## Casq1 Calsequestrin-1, Rattus norvegicus

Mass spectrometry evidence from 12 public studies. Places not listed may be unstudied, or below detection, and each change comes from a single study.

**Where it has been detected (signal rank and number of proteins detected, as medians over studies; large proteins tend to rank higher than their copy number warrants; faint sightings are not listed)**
- skeletal muscle | #27 of 2600 (2 studies, 20 to 34)
- muscle | #37 of 1400 (1 study)
- plantaris muscle | #53 of 1100 (1 study)
- gastrocnemius muscle | #37 of 400 (1 study)
- tibialis anterior muscle | #91 of 640 (1 study)
- atrial cardiomyocytes | #650 of 4400 (1 study)
- cardiomyocytes | #1900 of 4200 (2 studies, 930 to 2800)
- primitive heart tube | #4500 of 7100 (1 study)

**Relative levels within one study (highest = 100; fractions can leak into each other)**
- skeletal muscle 100
- skeletal muscle 100, kidney 1

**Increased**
- 3 days of differentiation vs undifferentiated myoblasts, in membrane-enriched fraction of rat L6 myoblast cell line differentiated into myotubes: 1.5× (n=3)
- 7-day myotubes vs undifferentiated myoblasts, in membrane-enriched fraction of rat L6 myoblast cell line differentiated into myotubes: 21× (n=3)
- Tbx18 transduction vs GFP transduction, in neonatal rat ventricular myocytes in culture: 2.3× (n=5)

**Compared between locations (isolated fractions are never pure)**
- skeletal muscle vs liver, both fresh frozen, in Rattus norvegicus: quantified only in muscle frozen (n=4)
- skeletal muscle vs heart, in Rattus norvegicus: 22× higher (n=8, technical repeats)
- leg muscle vs kidney, in Rattus norvegicus: 910× higher (n=4)